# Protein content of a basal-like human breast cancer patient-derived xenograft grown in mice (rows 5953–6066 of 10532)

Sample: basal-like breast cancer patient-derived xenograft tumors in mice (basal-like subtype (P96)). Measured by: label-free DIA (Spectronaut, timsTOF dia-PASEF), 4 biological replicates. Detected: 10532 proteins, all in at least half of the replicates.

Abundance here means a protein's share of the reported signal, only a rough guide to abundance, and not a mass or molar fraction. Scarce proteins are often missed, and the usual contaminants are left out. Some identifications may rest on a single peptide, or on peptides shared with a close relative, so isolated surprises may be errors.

{"Gene name": "ASF1B", "Protein name": "Histone chaperone ASF1B", "Organism": "Homo sapiens", "Amount (ppm)": 10}
{"Gene name": "AURKA", "Protein name": "Aurora kinase A", "Organism": "Homo sapiens", "Amount (ppm)": 10}
{"Gene name": "SMYD2", "Protein name": "N-lysine methyltransferase SMYD2", "Organism": "Homo sapiens", "Amount (ppm)": 10}
{"Gene name": "SMARCAL1", "Protein name": "SWI/SNF-related matrix-associated actin-dependent regulator of chromatin subfamily A-like protein 1", "Organism": "Homo sapiens", "Amount (ppm)": 10}
{"Gene name": "STEAP4", "Protein name": "Metalloreductase STEAP4", "Organism": "Homo sapiens", "Amount (ppm)": 10}
{"Gene name": "Sdha", "Protein name": "Succinate dehydrogenase [ubiquinone] flavoprotein subunit, mitochondrial", "Organism": "Mus musculus", "Amount (ppm)": 10}
{"Gene name": "Nagk", "Protein name": "N-acetyl-D-glucosamine kinase", "Organism": "Mus musculus", "Amount (ppm)": 10}
{"Gene name": "TARBP2", "Protein name": "RISC-loading complex subunit TARBP2", "Organism": "Homo sapiens", "Amount (ppm)": 10}
{"Gene name": "GTF2H1", "Protein name": "General transcription factor IIH subunit 1", "Organism": "Homo sapiens", "Amount (ppm)": 10}
{"Gene name": "ICOSLG", "Protein name": "ICOS ligand", "Organism": "Homo sapiens", "Amount (ppm)": 10}
{"Gene name": "TTK", "Protein name": "Dual specificity protein kinase TTK", "Organism": "Homo sapiens", "Amount (ppm)": 10}
{"Gene name": "FAM98C", "Protein name": "Protein FAM98C", "Organism": "Homo sapiens", "Amount (ppm)": 10}
{"Gene name": "HNRNPLL", "Protein name": "Heterogeneous nuclear ribonucleoprotein L-like", "Organism": "Homo sapiens", "Amount (ppm)": 10}
{"Gene name": "Fcgrt", "Protein name": "IgG receptor FcRn large subunit p51", "Organism": "Mus musculus", "Amount (ppm)": 10}
{"Gene name": "PSEN2", "Protein name": "Presenilin-2", "Organism": "Homo sapiens", "Amount (ppm)": 10}
{"Gene name": "Bin1", "Protein name": "Myc box-dependent-interacting protein 1", "Organism": "Mus musculus", "Amount (ppm)": 10}
{"Gene name": "SENP1", "Protein name": "Sentrin-specific protease 1", "Organism": "Homo sapiens", "Amount (ppm)": 10}
{"Gene name": "FAM3D", "Protein name": "Protein FAM3D", "Organism": "Homo sapiens", "Amount (ppm)": 10}
{"Gene name": "MED13L", "Protein name": "Mediator of RNA polymerase II transcription subunit 13-like", "Organism": "Homo sapiens", "Amount (ppm)": 10}
{"Gene name": "RBL1", "Protein name": "Retinoblastoma-like protein 1", "Organism": "Homo sapiens", "Amount (ppm)": 10}
{"Gene name": "NDOR1", "Protein name": "NADPH-dependent diflavin oxidoreductase 1", "Organism": "Homo sapiens", "Amount (ppm)": 10}
{"Gene name": "SORL1", "Protein name": "Sortilin-related receptor", "Organism": "Homo sapiens", "Amount (ppm)": 10}
{"Gene name": "CRBN", "Protein name": "Protein cereblon", "Organism": "Homo sapiens", "Amount (ppm)": 10}
{"Gene name": "Mybbp1a", "Protein name": "Myb-binding protein 1A", "Organism": "Mus musculus", "Amount (ppm)": 10}
{"Gene name": "Trim25", "Protein name": "E3 ubiquitin/ISG15 ligase TRIM25", "Organism": "Mus musculus", "Amount (ppm)": 10}
{"Gene name": "NCOA3", "Protein name": "Nuclear receptor coactivator 3", "Organism": "Homo sapiens", "Amount (ppm)": 10}
{"Gene name": "Asl", "Protein name": "Argininosuccinate lyase", "Organism": "Mus musculus", "Amount (ppm)": 10}
{"Gene name": "Srm", "Protein name": "Spermidine synthase", "Organism": "Mus musculus", "Amount (ppm)": 10}
{"Gene name": "Iah1", "Protein name": "Isoamyl acetate-hydrolyzing esterase 1 homolog", "Organism": "Mus musculus", "Amount (ppm)": 10}
{"Gene name": "OCIAD2", "Protein name": "OCIA domain-containing protein 2", "Organism": "Homo sapiens", "Amount (ppm)": 10}
{"Gene name": "Rsu1", "Protein name": "Ras suppressor protein 1", "Organism": "Mus musculus", "Amount (ppm)": 10}
{"Gene name": "Uqcrfs1", "Protein name": "Cytochrome b-c1 complex subunit Rieske, mitochondrial", "Organism": "Mus musculus", "Amount (ppm)": 10}
{"Gene name": "DNAAF10", "Protein name": "Dynein axonemal assembly factor 10", "Organism": "Homo sapiens", "Amount (ppm)": 10}
{"Gene name": "HELZ", "Protein name": "Probable helicase with zinc finger domain", "Organism": "Homo sapiens", "Amount (ppm)": 10}
{"Gene name": "FAAH", "Protein name": "Fatty-acid amide hydrolase 1", "Organism": "Homo sapiens", "Amount (ppm)": 10}
{"Gene name": "BCL10", "Protein name": "B-cell lymphoma/leukemia 10", "Organism": "Homo sapiens", "Amount (ppm)": 10}
{"Gene name": "TAF8", "Protein name": "Transcription initiation factor TFIID subunit 8", "Organism": "Homo sapiens", "Amount (ppm)": 10}
{"Gene name": "C2", "Protein name": "Complement C2", "Organism": "Mus musculus", "Amount (ppm)": 10}
{"Gene name": "Sult1a1", "Protein name": "Sulfotransferase 1A1", "Organism": "Mus musculus", "Amount (ppm)": 10}
{"Gene name": "ULK3", "Protein name": "Serine/threonine-protein kinase ULK3", "Organism": "Homo sapiens", "Amount (ppm)": 10}
{"Gene name": "WIPI2", "Protein name": "WD repeat domain phosphoinositide-interacting protein 2", "Organism": "Homo sapiens", "Amount (ppm)": 10}
{"Gene name": "NUF2", "Protein name": "Kinetochore protein Nuf2", "Organism": "Homo sapiens", "Amount (ppm)": 10}
{"Gene name": "SAP30", "Protein name": "Histone deacetylase complex subunit SAP30", "Organism": "Homo sapiens", "Amount (ppm)": 10}
{"Gene name": "Arl1", "Protein name": "ADP-ribosylation factor-like protein 1", "Organism": "Mus musculus", "Amount (ppm)": 10}
{"Gene name": "KIAA0930", "Protein name": "Uncharacterized protein KIAA0930", "Organism": "Homo sapiens", "Amount (ppm)": 10}
{"Gene name": "PI4KA", "Protein name": "Phosphatidylinositol 4-kinase alpha", "Organism": "Homo sapiens", "Amount (ppm)": 10}
{"Gene name": "RICTOR", "Protein name": "Rapamycin-insensitive companion of mTOR", "Organism": "Homo sapiens", "Amount (ppm)": 10}
{"Gene name": "Loxl3", "Protein name": "Lysyl oxidase homolog 3", "Organism": "Mus musculus", "Amount (ppm)": 10}
{"Gene name": "INPP5K", "Protein name": "Inositol polyphosphate 5-phosphatase K", "Organism": "Homo sapiens", "Amount (ppm)": 10}
{"Gene name": "BRAP", "Protein name": "BRCA1-associated protein", "Organism": "Homo sapiens", "Amount (ppm)": 10}
{"Gene name": "PRKD2", "Protein name": "Serine/threonine-protein kinase D2", "Organism": "Homo sapiens", "Amount (ppm)": 10}
{"Gene name": "TM9SF1", "Protein name": "Transmembrane 9 superfamily member 1", "Organism": "Homo sapiens", "Amount (ppm)": 10}
{"Gene name": "Fkbp15", "Protein name": "FK506-binding protein 15", "Organism": "Mus musculus", "Amount (ppm)": 10}
{"Gene name": "NDUFB7", "Protein name": "NADH dehydrogenase [ubiquinone] 1 beta subcomplex subunit 7", "Organism": "Homo sapiens", "Amount (ppm)": 10}
{"Gene name": "PPFIBP1", "Protein name": "Liprin-beta-1", "Organism": "Homo sapiens", "Amount (ppm)": 10}
{"Gene name": "AMBRA1", "Protein name": "Activating molecule in BECN1-regulated autophagy protein 1", "Organism": "Homo sapiens", "Amount (ppm)": 10}
{"Gene name": "Rab11fip5", "Protein name": "Rab11 family-interacting protein 5", "Organism": "Mus musculus", "Amount (ppm)": 10}
{"Gene name": "DGCR8", "Protein name": "Microprocessor complex subunit DGCR8", "Organism": "Homo sapiens", "Amount (ppm)": 10}
{"Gene name": "PREX1", "Protein name": "Phosphatidylinositol 3,4,5-trisphosphate-dependent Rac exchanger 1 protein", "Organism": "Homo sapiens", "Amount (ppm)": 10}
{"Gene name": "IKBKG", "Protein name": "NF-kappa-B essential modulator", "Organism": "Homo sapiens", "Amount (ppm)": 10}
{"Gene name": "PLK1", "Protein name": "Serine/threonine-protein kinase PLK1", "Organism": "Homo sapiens", "Amount (ppm)": 10}
{"Gene name": "ZGPAT", "Protein name": "Zinc finger CCCH-type with G patch domain-containing protein", "Organism": "Homo sapiens", "Amount (ppm)": 10}
{"Gene name": "MICALL2", "Protein name": "MICAL-like protein 2", "Organism": "Homo sapiens", "Amount (ppm)": 10}
{"Gene name": "Ptgis", "Protein name": "Prostacyclin synthase", "Organism": "Mus musculus", "Amount (ppm)": 10}
{"Gene name": "Psat1", "Protein name": "Phosphoserine aminotransferase", "Organism": "Mus musculus", "Amount (ppm)": 10}
{"Gene name": "RAB27A", "Protein name": "Ras-related protein Rab-27A", "Organism": "Homo sapiens", "Amount (ppm)": 10}
{"Gene name": "Ddost", "Protein name": "Dolichyl-diphosphooligosaccharide--protein glycosyltransferase 48 kDa subunit", "Organism": "Mus musculus", "Amount (ppm)": 10}
{"Gene name": "RABEP2", "Protein name": "Rab GTPase-binding effector protein 2", "Organism": "Homo sapiens", "Amount (ppm)": 9.9}
{"Gene name": "Ipo4", "Protein name": "Importin-4", "Organism": "Mus musculus", "Amount (ppm)": 9.9}
{"Gene name": "GNPDA2", "Protein name": "Glucosamine-6-phosphate deaminase 2", "Organism": "Homo sapiens", "Amount (ppm)": 9.9}
{"Gene name": "F8A1", "Protein name": "40-kDa huntingtin-associated protein", "Organism": "Homo sapiens", "Amount (ppm)": 9.9}
{"Gene name": "CLCC1", "Protein name": "Chloride channel CLIC-like protein 1", "Organism": "Homo sapiens", "Amount (ppm)": 9.9}
{"Gene name": "TSPYL1", "Protein name": "Testis-specific Y-encoded-like protein 1", "Organism": "Homo sapiens", "Amount (ppm)": 9.9}
{"Gene name": "MTERF3", "Protein name": "Transcription termination factor 3, mitochondrial", "Organism": "Homo sapiens", "Amount (ppm)": 9.9}
{"Gene name": "CD46", "Protein name": "Membrane cofactor protein", "Organism": "Homo sapiens", "Amount (ppm)": 9.9}
{"Gene name": "CREB3L4", "Protein name": "Cyclic AMP-responsive element-binding protein 3-like protein 4", "Organism": "Homo sapiens", "Amount (ppm)": 9.9}
{"Gene name": "Ifih1", "Protein name": "Interferon-induced helicase C domain-containing protein 1", "Organism": "Mus musculus", "Amount (ppm)": 9.9}
{"Gene name": "EHF", "Protein name": "ETS homologous factor", "Organism": "Homo sapiens", "Amount (ppm)": 9.9}
{"Gene name": "Dnm1l", "Protein name": "Dynamin-1-like protein", "Organism": "Mus musculus", "Amount (ppm)": 9.9}
{"Gene name": "Rab8b", "Protein name": "Ras-related protein Rab-8B", "Organism": "Mus musculus", "Amount (ppm)": 9.9}
{"Gene name": "BLTP3A", "Protein name": "Bridge-like lipid transfer protein family member 3A", "Organism": "Homo sapiens", "Amount (ppm)": 9.9}
{"Gene name": "YEATS2", "Protein name": "YEATS domain-containing protein 2", "Organism": "Homo sapiens", "Amount (ppm)": 9.9}
{"Gene name": "WDR35", "Protein name": "WD repeat-containing protein 35", "Organism": "Homo sapiens", "Amount (ppm)": 9.9}
{"Gene name": "BAZ2A", "Protein name": "Bromodomain adjacent to zinc finger domain protein 2A", "Organism": "Homo sapiens", "Amount (ppm)": 9.9}
{"Gene name": "MAN1A2", "Protein name": "Mannosyl-oligosaccharide 1,2-alpha-mannosidase IB", "Organism": "Homo sapiens", "Amount (ppm)": 9.9}
{"Gene name": "LYSMD2", "Protein name": "LysM and putative peptidoglycan-binding domain-containing protein 2", "Organism": "Homo sapiens", "Amount (ppm)": 9.9}
{"Gene name": "Poglut3", "Protein name": "Protein O-glucosyltransferase 3", "Organism": "Mus musculus", "Amount (ppm)": 9.9}
{"Gene name": "PRAG1", "Protein name": "Inactive tyrosine-protein kinase PRAG1", "Organism": "Homo sapiens", "Amount (ppm)": 9.8}
{"Gene name": "PEX16", "Protein name": "Peroxisomal membrane protein PEX16", "Organism": "Homo sapiens", "Amount (ppm)": 9.8}
{"Gene name": "EMSY", "Protein name": "BRCA2-interacting transcriptional repressor EMSY", "Organism": "Homo sapiens", "Amount (ppm)": 9.8}
{"Gene name": "Dnm3", "Protein name": "Dynamin-3", "Organism": "Mus musculus", "Amount (ppm)": 9.8}
{"Gene name": "NFXL1", "Protein name": "NF-X1-type zinc finger protein NFXL1", "Organism": "Homo sapiens", "Amount (ppm)": 9.8}
{"Gene name": "Cul9", "Protein name": "Cullin-9", "Organism": "Mus musculus", "Amount (ppm)": 9.8}
{"Gene name": "STAG1", "Protein name": "Cohesin subunit SA-1", "Organism": "Homo sapiens", "Amount (ppm)": 9.8}
{"Gene name": "CFAP418", "Protein name": "Cilia- and flagella-associated protein 418", "Organism": "Homo sapiens", "Amount (ppm)": 9.8}
{"Gene name": "ZNF787", "Protein name": "Zinc finger protein 787", "Organism": "Homo sapiens", "Amount (ppm)": 9.8}
{"Gene name": "CXXC1", "Protein name": "CXXC-type zinc finger protein 1", "Organism": "Homo sapiens", "Amount (ppm)": 9.8}
{"Gene name": "KIFC3", "Protein name": "Kinesin-like protein KIFC3", "Organism": "Homo sapiens", "Amount (ppm)": 9.8}
{"Gene name": "MASTL", "Protein name": "Serine/threonine-protein kinase greatwall", "Organism": "Homo sapiens", "Amount (ppm)": 9.8}
{"Gene name": "LOXL1", "Protein name": "Lysyl oxidase homolog 1", "Organism": "Homo sapiens", "Amount (ppm)": 9.8}
{"Gene name": "Plin1", "Protein name": "Perilipin-1", "Organism": "Mus musculus", "Amount (ppm)": 9.8}
{"Gene name": "FHL2", "Protein name": "Four and a half LIM domains protein 2", "Organism": "Homo sapiens", "Amount (ppm)": 9.8}
{"Gene name": "ENDOG", "Protein name": "Endonuclease G, mitochondrial", "Organism": "Homo sapiens", "Amount (ppm)": 9.8}
{"Gene name": "MYCBP2", "Protein name": "E3 ubiquitin-protein ligase MYCBP2", "Organism": "Homo sapiens", "Amount (ppm)": 9.8}
{"Gene name": "Nectin4", "Protein name": "Nectin-4", "Organism": "Mus musculus", "Amount (ppm)": 9.8}
{"Gene name": "NRM", "Protein name": "Nurim", "Organism": "Homo sapiens", "Amount (ppm)": 9.8}
{"Gene name": "DAPP1", "Protein name": "Dual adapter for phosphotyrosine and 3-phosphotyrosine and 3-phosphoinositide", "Organism": "Homo sapiens", "Amount (ppm)": 9.8}
{"Gene name": "KCTD14", "Protein name": "BTB/POZ domain-containing protein KCTD14", "Organism": "Homo sapiens", "Amount (ppm)": 9.8}
{"Gene name": "MYO5A", "Protein name": "Unconventional myosin-Va", "Organism": "Homo sapiens", "Amount (ppm)": 9.8}
{"Gene name": "MMP2", "Protein name": "72 kDa type IV collagenase", "Organism": "Homo sapiens", "Amount (ppm)": 9.7}
{"Gene name": "TFAP4", "Protein name": "Transcription factor AP-4", "Organism": "Homo sapiens", "Amount (ppm)": 9.7}
{"Gene name": "EIF4EBP1", "Protein name": "Eukaryotic translation initiation factor 4E-binding protein 1", "Organism": "Homo sapiens", "Amount (ppm)": 9.7}
{"Gene name": "Elmo1", "Protein name": "Engulfment and cell motility protein 1", "Organism": "Mus musculus", "Amount (ppm)": 9.7}
{"Gene name": "Arcn1", "Protein name": "Coatomer subunit delta", "Organism": "Mus musculus", "Amount (ppm)": 9.7}